Title: Activity-based probe 3 capture of xylanases from the Clostridium thermocellum secretome

Clostridium thermocellum was grown on cellobiose, and its secreted proteins, including detached cellulosomes, were reacted with biotinylated probe 3 or with DMSO before streptavidin enrichment. Probe 3 is a cyclophellitol-based, decorated xylo-oligosaccharide mimic. It binds covalently in the active site of retaining xylanases that recognise substituted xylan.

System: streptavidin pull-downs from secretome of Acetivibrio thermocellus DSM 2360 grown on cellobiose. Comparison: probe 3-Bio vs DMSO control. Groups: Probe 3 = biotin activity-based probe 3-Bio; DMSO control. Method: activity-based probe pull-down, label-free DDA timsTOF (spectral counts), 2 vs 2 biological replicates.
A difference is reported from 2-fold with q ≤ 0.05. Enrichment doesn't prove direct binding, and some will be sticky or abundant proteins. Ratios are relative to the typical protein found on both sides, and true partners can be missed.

Of 66 proteins compared, 4 were enriched.

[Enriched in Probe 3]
  Beta-xylanase (Cthe_1838)  230-fold, 2/2 agree

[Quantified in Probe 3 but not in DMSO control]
  Beta-xylanase (Cthe_0912)  2/2 replicates
  Endo-1,4-beta-xylanase Z (xynZ)  2/2 replicates
  Beta-xylanase (Cthe_2590)  2/2 replicates

The captured set is dominated by annotated beta-xylanases, including the cellulosomal xylanase Z. Probe 3 was designed to favour arabinose-decorated substrates, but the same backbone-binding xylanases dominate here.